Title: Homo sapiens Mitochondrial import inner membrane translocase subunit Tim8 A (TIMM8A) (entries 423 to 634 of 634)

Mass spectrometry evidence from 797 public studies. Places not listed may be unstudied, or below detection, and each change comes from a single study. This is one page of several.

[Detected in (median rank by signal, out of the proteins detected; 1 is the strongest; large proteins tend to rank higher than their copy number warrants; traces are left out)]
- aortic valve  #2600 of 3800 (1 study)
- WM239A cells  #3600 of 7200 (1 study)
- PSN1 cells  #4100 of 8900 (1 study)
- AGS cells  #3100 of 5300 (3 studies, 3000 to 3200)
- Kasumi-1 cells  #2800 of 4200 (3 studies, 1100 to 3400)
- AML blasts  #3100 of 5000 (1 study)
- ovarian clear cell carcinoma cells  #3400 of 6100 (1 study)
- 1BR3-hTERT cells  #3800 of 7400 (1 study)
- BJ-5ta cells  #3500 of 6400 (1 study)
- ME-1 cells  #3300 of 5800 (1 study)
- U1 cells (Homo sapiens with Human immunodeficiency virus 1)  #3500 of 6400 (1 study)
- hepatic stellate cells  #3500 of 6400 (1 study)
- HFF-1 cells (Homo sapiens with Human betaherpesvirus 5)  #3100 of 5100 (1 study)
- HFFF-TERT fibroblasts (Homo sapiens with Human betaherpesvirus 5)  #3900 of 7800 (1 study)
- 1321N1 cells  #4600 of 11000 (1 study)
- embryoid bodies  #4200 of 9000 (1 study)
- kidney cortex  #3100 of 4600 (2 studies, 1900 to 4200)
- glioma stem cells  #4100 of 8500 (2 studies, 3600 to 4600)
- SW1990 cells  #3800 of 7000 (1 study)
- exocrine pancreas parenchyma  #3400 of 5900 (1 study)
- RS4;11 cells  #3400 of 5800 (1 study)
- 22Rv1 cells  #3300 of 5200 (5 studies, 1400 to 4600)
- stem cell-derived cerebral organoids  #3400 of 5600 (1 study)
- OCI-Ly1 cells  #4100 of 7900 (1 study)
- hESC-derived organoids  #3900 of 7200 (1 study)
- iPSC-derived astrocytes  #3400 of 5200 (1 study)
- pelvis  #3500 of 5400 (1 study)
- SKOV3-IP1 cells  #3700 of 6300 (1 study)
- Hs 578T cells  #3600 of 5800 (1 study)
- ML-2 cells  #3600 of 5800 (1 study)
- pancreatic cancer cells  #3800 of 6300 (1 study)
- differentiated neural progenitor cells  #3800 of 5900 (1 study)
- NALM-6 cells  #4400 of 8100 (1 study)
- cervical squamous cell carcinoma cells  #3900 of 6300 (1 study)
- MDA-MB-231-LM2 cells  #3700 of 5600 (1 study)
- choroid plexus organoids  #4000 of 6300 (1 study)
- craniopharyngioma  #3700 of 5300 (1 study)
- A673 cells  #4000 of 6300 (1 study)
- Hep3B2.1-7 cells  #4100 of 6600 (1 study)
- intestinal epithelial cell monolayers  #3800 of 5500 (1 study)
- NCI-H2030 cells  #3800 of 5600 (2 studies, 3300 to 4300)
- MEL202 R625G-DEG cells  #4600 of 7900 (1 study)
- HFFF-TERT fibroblasts  #4300 of 6900 (2 studies, 3900 to 4700)
- fibroblasts (Homo sapiens with Murine respirovirus)  #4500 of 7300 (1 study)
- HFFF-TERT fibroblasts (Homo sapiens with human cytomegalovirus)  #4500 of 7300 (1 study)
- SK-MEL-28 cells  #5500 of 11000 (1 study)
- MRC-5 cells (Homo sapiens with Simian adenovirus Y25 with Severe acute respiratory syndrome coronavirus 2)  #4100 of 5900 (1 study)
- Flp-In T-REx 293 cells  #4900 of 8300 (1 study)
- CD8+ CAR-T cells  #4300 of 6400 (1 study)
- MRC-5 cells  #4100 of 5900 (1 study)
- foreskin fibroblasts  #4700 of 7200 (1 study)
- pancreatic neuroendocrine neoplasm  #4600 of 7000 (1 study)
- iPSC-derived neural cells  #5100 of 8300 (1 study)
- hippocampal graft (Homo sapiens with Mus musculus)  #4900 of 7600 (1 study)
- KBM-7 cells  #4900 of 7500 (1 study)
- iPSC-derived astrocytes (Homo sapiens with JC polyomavirus)  #4900 of 7600 (1 study)
- patient-derived tumoroids  #4600 of 6600 (1 study)
- D283 Med cells  #5600 of 9600 (1 study)
- THP-1 macrophages (Homo sapiens with Vaccinia virus)  #5000 of 7200 (1 study)
- SW1463 cells  #5700 of 8600 (1 study)
- kidney tubular epithelial cells  #6100 of 9200 (1 study)

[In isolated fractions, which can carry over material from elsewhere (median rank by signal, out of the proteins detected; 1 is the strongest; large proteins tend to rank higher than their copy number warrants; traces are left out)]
- HEK293T cells, mitochondria  #190 of 2700 (2 studies, 95 to 290)
- liver, mitochondria  #100 of 480 (1 study)
- MDA-MB-231 cells, membranes  #400 of 4300 (1 study)
- K562 cells, mitochondria  #350 of 3100 (1 study)
- HAP1 cells, mitochondria  #410 of 2700 (1 study)
- HEK293 cells, mitochondria  #460 of 2800 (5 studies, 50 to 570)
- HD-MB03 cells, nucleus  #490 of 2200 (1 study)
- MDA-MB-231 cells, nucleus  #780 of 4600 (1 study)
- Kelly cells, plasma membrane  #680 of 3400 (1 study)
- liver, RIPA-soluble fraction  #580 of 2200 (1 study)
- K562 cells, mitochondria soluble fraction  #600 of 2200 (1 study)
- SW480 cells, culture medium  #950 of 5100 (1 study)
- SK-N-AS cells, plasma membrane  #880 of 4400 (1 study)
- NLF cells, plasma membrane  #880 of 4300 (1 study)
- HEK293 cells, nucleoplasm  #860 of 4000 (1 study)
- IMR-5 cells, plasma membrane  #1000 of 4500 (1 study)
- PC-3 cells, membranes  #1000 of 4600 (1 study)
- U2OS cells, mitochondrial membranes  #920 of 3600 (1 study)
- BLaER1 cells, chromatin  #1100 of 4800 (1 study)
- KBM-7 cells, chromatin  #910 of 3200 (1 study)
- NCCIT cells, membranes  #930 of 3400 (1 study)
- K562 cells, lysosomes  #1100 of 3700 (1 study)
- neuroblastoma xenograft, plasma membrane  #1200 of 4300 (1 study)

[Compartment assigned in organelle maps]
- mitochondrion  Flp-In 293 cells, MRC-5 cells, HFFF2 cells, fibroblasts, HEK293 cells, SGBS adipocytes, THP-1 cells, iPSC-CMs, A549 cells

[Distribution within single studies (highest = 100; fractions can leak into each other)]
- BT-549 cells 100, LCC2 cells 81, SK-BR-3 cells 72, HCC1569 cells 71, down to HCC1937 cells 56
- hepatocytes 100, Kupffer cells 74, hepatic stellate cells 20, liver sinusoidal endothelial cells 5
- U-937 cells 100, Mono-Mac-6 cells 71, SIG-M5 cells 67, MM1 cells 66, down to THP-1 cells 14
- MN-60 cells 100, ALL-PO cells 95, Kasumi-10 cells 91, 697 cells 80, down to Jurkat cells 43
- KYSE-270 cells 100, COR-L24 cells 13, TT cells 10, SU.86.86 cells 8
- HEK293T cells 100, SK-N-AS cells 68, CAL-33 cells 46, Jurkat cells 36
- HLE cells 100, SNU-387 cells 73, PH5CH hepatocytes 55, HepG2 cells 33, down to PLC/PRF/5 cells 12
- HLE cells 100, PH5CH-LTm cells 88, SNU-387 cells 74, PH5CH cells 55, down to PLC/PRF/5 cells 12
- NCI-H23 cells culture medium 100, NCI-H1437 cells culture medium 21, NCI-H1975 cells culture medium 15
- BT-549 cells 100, MCF10A cells 32, MDA-MB-231 cells 23
- fractions of MDA-MB-231 cells: motile vesicles 100, blebbisomes 36, large extracellular vesicles 34, small extracellular vesicles 5

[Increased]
- human A375 melanoma cells; gemcitabine (20 nM, 24 h) vs untreated: 2.6x (n=3)
- human A375 melanoma cells; vemurafenib (24 h) vs untreated: 1.8x (n=3)
- human A673 Ewing sarcoma cells; 3D culture vs 2D adherent culture, control shGFP cells: 1.6x (n=3)
- human BT-549 breast cancer cells vs human MCF-10A breast epithelial cells; BT-549 triple-negative breast cancer cells vs non-tumorigenic MCF-10A cells: 3.2x (n=9)
- laser-microdissected epithelial cells from human fallopian tube lesions and high-grade serous carcinoma; STIL vs FOXJ1-negative epithelium: 1.7x (n=8)
- human HCT116 colon cancer cells; 40 µM berberine vs DMSO control: 2.5x (n=3, technical repeats)
- human HFF-1 foreskin fibroblasts; HCMV infection (72 h) vs mock, in wild-type cells: 2.4x (n=4)
- human HMC3 microglial cells; narciclasine (24 h) vs DMSO: 1.8x (n=3)
- human HT29 colorectal cancer cells; PHD2 and GSTP1 double knockout vs control: 1.6x (n=3)
- proliferative early-passage human IMR90 lung fibroblasts; hydrogen peroxide (2 h, lysed 24 h later) vs untreated: 2.1x (n=3)
- human Ff-I01 iPSCs differentiated into hepatocyte-like cells in 2D culture; day 13 of differentiation vs day 0 iPSCs: 1.6x (n=3)
- human Ff-I01 iPSCs differentiated into hepatocyte-like cells in 2D culture; day 17 of differentiation vs day 0 iPSCs: 3.9x (n=2)
- human Ff-I01 iPSCs differentiated into hepatocyte-like cells in 2D culture; day 21 of differentiation vs day 0 iPSCs: 2.7x (n=3)
- human K562 chronic myeloid leukemia cells and their imatinib-resistant derivative ImR; imatinib-resistant ImR vs parental K562, both drug-free: 2x (n=4)
- adjacent non-tumour kidney tissue from patients with chromophobe renal cell carcinoma; chromophobe renal cell carcinoma tumour vs adjacent healthy kidney tissue: 2.1x (n=10)
- immortalized human KM155C25 skeletal muscle satellite cells; differentiation day 2 (48 h) vs proliferating myoblasts (day -1): 1.4x (n=3)
- immortalized human KM155C25 skeletal muscle satellite cells; differentiation day 3 (72 h) vs proliferating myoblasts (day -1): 1.6x (n=3)
- immortalized human KM155C25 skeletal muscle satellite cells; differentiation day 4 (96 h) vs proliferating myoblasts (day -1): 1.7x (n=3)
- fresh-frozen tumour tissue from patients with liver or bile duct cancers; hepatocellular carcinoma vs intrahepatic cholangiocarcinoma on normal liver: 2.7x (n=6)
- human LNCaP prostate cancer cells vs human RWPE-1 benign prostate epithelial cells; LNCaP prostate cancer cells vs benign RWPE-1 cells, both in MEM: 2x (n=3)
- human MDA-MB-231 breast cancer cells; palbociclib (7 days) vs DMSO, serum-free medium for the last 24 h: 1.3x (n=3)
- WHO grade I meningioma tumour tissue from patients; formalin-fixed paraffin-embedded vs fresh frozen preservation: 7.2x (n=8)
- human MM.1S multiple myeloma cells; E14 (1 µM, 18 h) vs DMSO: 1.5x (n=4)
- hSYN1::dTomato-positive cells FACS-sorted from telencephalic organoids grown from human H9 dual reporter stem cells; day 120 vs day 40 in hSYN1::dTomato+ neurons: 1.4x (n=3)
- pancreatic cells differentiated in vitro from human embryonic stem cell line HUES8; day 59 duct-like organoids vs day 13 pancreatic progenitors: 1.5x (n=3)
- human SH-SY5Y neuroblastoma cells; differentiation for 10 days vs undifferentiated, wild type: quantified only in WT differentiated 10 (n=3)
- vastus lateralis skeletal muscle of adult men; long-term endurance training vs untrained, in men: 1.4x (n=9)
- vastus lateralis skeletal muscle of adult women; long-term endurance training vs untrained, in women: 1.3x (n=8)
- human SU-DHL-6 diffuse large B cell lymphoma cells; DOT1L inhibitor plus EZH2 inhibitor vs DMSO: 1.7x (n=4)
- human SW620 colorectal cancer cells; oxaliplatin vs untreated, both with scramble siRNA: 2.9x (n=3)
- human SW620 colorectal cancer cells; oxaliplatin vs untreated, both with OGT knockdown: 2.6x (n=3)
- PMA-differentiated human THP-1 macrophages; MVA infection (12 h) vs mock-infected (12 h): 1.3x (n=2)
- PMA-differentiated human THP-1 macrophages; MVA infection with cytosine arabinoside (12 h) vs mock-infected (12 h): 1.3x (n=2)
- PMA-differentiated human THP-1 macrophages vs human THP-1 cells; PMA-differentiated M0 macrophages vs undifferentiated THP-1 monocytes: 1.9x (n=3)
- human U251 glioblastoma cells under continuous temozolomide treatment; temozolomide for 6 days vs untreated: 1.7x (n=5)
- human UM-Chor1 chordoma cells expressing Cas9; TBXT-inhibiting DARPin D4 vs control DARPin E3_5, both with IGFBP3 knockout: 2x (n=3)

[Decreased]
- human 22Rv1 prostate cancer cells; PeS-9 (4 µM, 48 h) vs DMSO vehicle: 1.7x (n=3)
- human 22Rv1 prostate cancer cells vs human RWPE-1 benign prostate epithelial cells; 22Rv1 prostate cancer cells vs benign RWPE-1 cells, both in MEM: 1.6x (n=3)
- human stem cell-derived lung alveolar type II epithelial cells; nsp15 K290A EndoU mutant vs wild-type SARS-CoV-2 (72 h): 1.8x (n=3)
- primary B cells isolated from human peripheral blood and cultured; EBV infection (4 days) vs uninfected: 1.7x (n=3)
- primary B cells isolated from human peripheral blood and cultured; EBV infection (7 days) vs uninfected: 1.6x (n=3)
- primary B cells isolated from human peripheral blood and cultured; EBV infection (14 days) vs uninfected: 1.7x (n=3)
- primary B cells isolated from human peripheral blood and cultured; EBV infection (28 days) vs uninfected: 1.9x (n=3)
- human C3A hepatocellular carcinoma cells; 3D culture vs 2D culture: 1.9x (n=3)
- human cerebral organoids derived from stem cells; day 43 vs day 0 of differentiation: 1.4x (n=4)
- human cerebral organoids derived from stem cells; day 70 vs day 0 of differentiation: 1.5x (n=4)
- human cerebral organoids derived from stem cells; day 120 vs day 0 of differentiation: 1.6x (n=4)
- embryoid bodies differentiated from human hi12 iPSCs vs human hi12 induced pluripotent stem cells; embryoid bodies vs iPSCs: 2x (n=3)
- pan-cytokeratin-positive keratinocytes laser-microdissected from FFPE skin biopsies of people; toxic epidermal necrolysis vs healthy skin: 1.6x (n=5)
- human gingival fibroblasts cultured in vitro; HSV-1 infection 72 h vs 0 h: 1.5x (n=3)
- human HCC827 lung adenocarcinoma cells; gefitinib-resistant HCC827/GR vs parental HCC827: 1.7x (n=3)
- mitochondria isolated from human HEK293 cells; GTPBP8 knockout vs wild type: 1.9x (n=3)
- human HEK293T cells; MG132 vs DMSO in complete medium: 2.1x (n=4)
- human HEK293T cells; MLN4924 vs DMSO in complete medium: 1.7x (n=4)
- human HEK293T cells; MG132 vs DMSO in cysteine-free medium: 2.4x (n=4)
- human HEK293T cells; MLN4924 vs DMSO in cysteine-free medium: 1.8x (n=4)
- human HepG2 hepatoma cells; diclofenac vs DMSO vehicle: 2x (n=3)
- proliferative early-passage human IMR90 lung fibroblasts; DMAG-17 (3 days) vs untreated: 1.6x (n=3)
- proliferative early-passage human IMR90 lung fibroblasts; serum starvation (0.01% FBS, 1 day) vs complete medium: 1.6x (n=3)
- human hiPSC-derived Ngn2-induced neurons vs human hiPSCs; Ngn2-induced neurons (18 days) vs hiPSCs: 2.6x (n=2)
- human Ff-I01 iPSCs differentiated into hepatocyte-like cells in 2D culture; day 4 of differentiation vs day 0 iPSCs: 1.6x (n=2)
- formalin-fixed paraffin-embedded liver tissue from patients with hepatocellular carcinoma; lymphocyte-rich hepatocellular carcinoma vs adjacent normal tissue: 2x (n=13)
- RIPA-soluble protein fraction of human liver tissue; severe alcohol-related hepatitis vs healthy liver: 2.3x (n=11)
- RIPA-soluble protein fraction of human liver tissue; alcohol-related cirrhosis vs healthy liver: 1.5x (n=11)
- human MM1.S multiple myeloma cells; dexamethasone plus spironolactone 10 µM vs solvent control: 1.6x (n=4)
- human NCI-H510 small cell lung cancer cells with doxycycline-inducible ONECUT2; ONECUT2 induction with doxycycline vs uninduced: 2x (n=4)
- 3D neural stem cell spheroids derived from human SBAD2 iPSCs by neural induction vs human SBAD2 induced pluripotent stem cells; day 21 neural stem cells vs day 0 iPSCs: 1.9x (n=5)
- human ReNcell neural stem cells differentiated into neurons; day 18 vs day 0 of neuronal induction, 3D culture: 1.6x (n=2)
- human induced pluripotent stem cell-derived retinal pigment epithelium monolayers; 12 h after enzymatic dissociation vs undissociated monolayer: 1.5x (n=3)
- human induced pluripotent stem cell-derived retinal pigment epithelium monolayers; 48 h after enzymatic dissociation vs undissociated monolayer: 1.7x (n=3)
- in vitro differentiated human SGBS adipocytes; 10 µM TBBPS vs DMSO (4 days): 1.9x (n=4)
- full-thickness skin biopsies from leg wounds of healthy older adults; 7 days after wounding vs 1 day after wounding: 1.4x (n=14)
- human THP-1 cells; Semliki Forest virus infection vs mock: 1.6x (n=4)

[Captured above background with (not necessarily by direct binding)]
- anti-FLAG pull-downs from human 293 cells transfected with FLAG-AK2 vs anti-FLAG pull-downs from human 293 cells transfected with empty vector; FLAG-AK2 pull-down vs empty vector pull-down, both SDA crosslinked in cells: 8.1x (n=3)
- anti-FLAG pull-downs from human cells expressing FLAG-tagged constructs; RP11-433J24.5 microprotein pull-down vs FLAG control: 8.4x (n=3)
- GFP pull-downs from human cells; full-length MKLP2-GFP pull-down vs GFP alone: 2.4x (n=3)
- anti-FLAG pull-downs from human cultured cells; COA7-Flag pull-down vs wild-type control, Triton X-100: 2.5x (n=3)
- affinity enrichments from human HEK293 cell extracts; ubiquitin bait vs empty beads: 24x (n=3)
- affinity enrichments from human HEK293 cell extracts; pS65-ubiquitin bait vs empty beads: 14x (n=3)
- affinity enrichments from human HEK293 cell extracts; non-hydrolyzable pS65-ubiquitin bait vs empty beads: 10x (n=3)
- anti-FLAG pull-downs of mitochondria from human HEK293 Flp-In T-REx cells; FLAG-TOM20 pull-down vs control pull-down: 2.7x (n=4)
- Halo-tag affinity purifications from transiently transfected human 293T cells; Halo-SAP25 1-200 pull-down vs Halo alone: quantified only in SAP25 1-200 (n=2)
- Halo-tag affinity purifications from transiently transfected human 293T cells; Halo-SAP25 del110-119 pull-down vs Halo alone: quantified only in SAP25 del110-119 (n=3)
- Halo-tag affinity purifications from transiently transfected human 293T cells; Halo-SAP25 del21-40 pull-down vs Halo alone: quantified only in SAP25 del21-40 (n=3)
- anti-FLAG pull-downs from human HEK293T cells; PPP1CA-FLAG pull-down (non-targeting siRNA) vs empty FLAG vector: 9.2x (n=3)
- anti-FLAG pull-downs from human HEK293T cells; PPP1CA-FLAG pull-down (URI1 siRNA) vs empty FLAG vector: 11x (n=3)
- Strep-Tactin pull-downs from human HEK293T whole cell extract; Strep-tagged ubiquitin pull-down vs empty beads: 12x (n=3)
- anti-GFP pull-downs from human HEK293T cells transiently expressing GFP-fusion proteins; GFP-TRIB3 pull-down vs GFP alone: 1500x (n=3)
- anti-GFP pull-downs from human HEK293T cells transiently expressing GFP-fusion proteins; GFP-TRIB3 N-terminal deletion pull-down vs GFP alone: 2900x (n=3)
- anti-GFP pull-downs from human HEK293T cells transiently expressing GFP-fusion proteins; GFP-TRIB3 C-terminal deletion pull-down vs GFP alone: 1400x (n=3)
- anti-GFP pull-downs from human HEK293T cells transiently expressing GFP-fusion proteins; GFP-TRIB2 pull-down vs GFP alone: 37x (n=3)
- streptavidin-bead pull-downs from human HEK293T cell lysate; chromatosome (unmodified H1.2) pull-down vs empty beads: 8.1x (n=3)
- anti-FLAG pull-downs from mitochondria of human HEK293T cells; TOMM22-FLAG pull-down vs empty vector pull-down: 3.2x (n=4)
- anti-FLAG pull-downs from mitochondria of human HEK293T cells; TOMM22-FLAG pull-down vs empty vector pull-down, both after tBu-PhoX crosslinking: 9x (n=5)
- anti-FLAG pull-downs from human HEK293T cells; RPL19-9xFLAG pull-down vs parental HEK293T pull-down: quantified only in RPL19 bait (n=4)
- anti-His pull-downs from human HEK293T Flp-In T-REx cells after DSP cross-linking and digitonin lysis; AFG3L2-His pull-down vs cells without His-tagged bait: 10x (n=4)
- anti-His pull-downs from human HEK293T Flp-In T-REx cells after DSP cross-linking and digitonin lysis; AFG3L2 E408Q-His pull-down vs cells without His-tagged bait: 6.1x (n=4)
- StrepTactin pull-downs from in vitro translation reactions in rabbit reticulocyte lysate; TwinStrep-CCT3 pull-down vs mock translation: quantified only in CCT3 bait (n=3)
- StrepTactin pull-downs from in vitro translation reactions in rabbit reticulocyte lysate; TwinStrep-CCT3 vs 3xFLAG-CCT3, StrepTactin pull-downs: quantified only in CCT3 bait (n=3)
- anti-GFP pull-downs from human THP-1 monocytic cells; hnRNPM-GFP pull-down vs GFP alone: quantified only in hnRNPM-GFP (n=4)

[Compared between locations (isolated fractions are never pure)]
- Homo sapiens CD4+ T cells; membrane/organelle fraction vs cytosol, resting cells: 3.7x higher (n=3)
- Homo sapiens; foreskin fibroblasts vs H9 embryonic stem cells: 1.5x lower (n=3)
- Homo sapiens; foreskin fibroblasts vs HS980 embryonic stem cells: 2.1x lower (n=3)
- Homo sapiens; HepG2 cells vs PH5CH hepatocytes: 1.7x lower (n=3)
- Homo sapiens; hiPS cells vs HEK293 cells, both carrying inducible KRAB-dCas9: 2.4x lower (n=3)
- Homo sapiens; liver sinusoidal endothelial cells vs hepatocytes: 20x lower (n=3)
- extracellular vesicles from human MDA-MB-231 breast cancer cells; MoVes vs small EVs: 22x higher (n=3)
- human neural stem cells; nucleus vs cytosol: 1.6x lower (n=4)
- Homo sapiens; hSYN1::dTomato+ neurons vs SOX2::EGFP+ progenitors at day 40: 1.5x lower (n=3)
- Homo sapiens; hSYN1::dTomato+ neurons vs SOX2::EGFP+ progenitors at day 60: 1.5x higher (n=3)
- Homo sapiens; hSYN1::dTomato+ neurons vs SOX2::EGFP+ progenitors at day 120: 1.4x higher (n=3)
- Homo sapiens; SCC-25 cells vs HSC-6 cells: 1.7x lower (n=3)
- Homo sapiens skeletal muscle; type II vs type I fibers, before training: 1.5x lower (n=12)

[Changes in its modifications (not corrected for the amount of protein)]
- S94 phosphorylation (O60220): mononuclear cells from acute myeloid leukemia patient blood, snap-frozen; overnight delay vs direct processing, both snap-frozen: 5.1x higher (n=2)
- S96 phosphorylation (O60220): mononuclear cells from acute myeloid leukemia patient blood, snap-frozen; overnight delay vs direct processing, both snap-frozen: quantified only in overnight, snap-frozen (n=2)
- S96 phosphorylation (O60220): human ML-1 cells; 10% serum (10 min) vs untreated: 21x lower (n=4)